Pyruvate decarboxylase 3 (PDC3), Arabidopsis thaliana [Q9M039]

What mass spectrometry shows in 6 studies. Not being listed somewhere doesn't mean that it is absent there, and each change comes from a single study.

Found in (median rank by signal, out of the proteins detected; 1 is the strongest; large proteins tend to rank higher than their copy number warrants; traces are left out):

- root  no. 3300 of 7100 (4 studies, 1800 to 3500)

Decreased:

- 48 h white light vs 0 h (etiolated) — whole seedlings of Arabidopsis thaliana Col-0 grown 3 days in the dark — 2.6× (n=3)
- 72 h white light vs 0 h (etiolated) — whole seedlings of Arabidopsis thaliana Col-0 grown 3 days in the dark — 7.8× (n=3)
- 96 h white light vs 0 h (etiolated) — whole seedlings of Arabidopsis thaliana Col-0 grown 3 days in the dark — 11× (n=3)
- nitrogen starvation vs control with nitrogen, in atg5 knockout — Arabidopsis thaliana plants — 2.6× (n=4)